**Plasmodium falciparum Vacuolar iron transporter (VIT) [Q8I5I0]**

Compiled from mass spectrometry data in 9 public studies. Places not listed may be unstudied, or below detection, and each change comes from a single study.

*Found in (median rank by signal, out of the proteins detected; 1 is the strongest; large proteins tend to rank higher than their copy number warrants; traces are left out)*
cultured cells; no. 380 of 3800 (2 studies, 320 to 430)
stage V gametocytes; no. 390 of 2300 (1 study)
gametocytes; no. 490 of 3300 (2 studies, 290 to 690)
ookinetes; no. 530 of 1400 (1 study)
asexual blood stage (Plasmodium falciparum with Homo sapiens); no. 1200 of 5900 (1 study)

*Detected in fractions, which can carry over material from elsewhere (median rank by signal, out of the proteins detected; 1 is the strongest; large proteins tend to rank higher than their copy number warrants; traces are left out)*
gametocytes, 45-60% sucrose fraction; no. 54 of 1700 (1 study)
gametocytes, 35-45% sucrose fraction; no. 73 of 1700 (1 study)
gametocytes, 25-35% sucrose fraction; no. 79 of 1600 (1 study)

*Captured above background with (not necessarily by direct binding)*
rapalog vs no rapalog (N-terminal miniTurbo) — streptavidin pull-downs from asynchronous blood-stage Plasmodium falciparum parasites with endogenously tagged AP4 mu subunit and N-terminally fused miniTurbo — 3.2-fold (n=2)
PfFBXO1-TurboID with biotin vs without biotin — streptavidin pull-downs from PfFBXO1-TurboID Plasmodium falciparum schizonts — quantified only in biotin (n=3)